== Bos taurus CNMD (Leukocyte cell-derived chemotaxin 1) ==

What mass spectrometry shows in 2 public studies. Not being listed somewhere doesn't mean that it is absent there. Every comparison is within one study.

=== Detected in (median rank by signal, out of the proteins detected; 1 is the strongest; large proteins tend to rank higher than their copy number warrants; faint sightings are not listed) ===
vitreous humor | rank 360 of 1200 (1 study)

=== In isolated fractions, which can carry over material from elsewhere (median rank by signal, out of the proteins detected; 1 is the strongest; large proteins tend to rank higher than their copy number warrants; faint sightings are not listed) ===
vitreous humor, extracellular vesicles | rank 55 of 970 (1 study)
articular cartilage, culture medium | rank 84 of 470 (1 study)

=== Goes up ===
dexamethasone vs none, both with injury plus cytokines, in culture medium of knee articular cartilage explants from 1-2-week-old calves: 1.8× (n=3)

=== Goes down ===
TNFα/IL-6/sIL-6R cytokines vs untreated, in culture medium of knee articular cartilage explants from 1-2-week-old calves: 16× (n=3)
mechanical injury vs uninjured, in culture medium of knee articular cartilage explants from 1-2-week-old calves: 1.9× (n=3)
injury plus cytokines vs untreated, in culture medium of knee articular cartilage explants from 1-2-week-old calves: 7.9× (n=3)
dexamethasone vs untreated, in culture medium of knee articular cartilage explants from 1-2-week-old calves: 3.9× (n=3)
dexamethasone vs none, both after mechanical injury, in culture medium of knee articular cartilage explants from 1-2-week-old calves: 2× (n=3)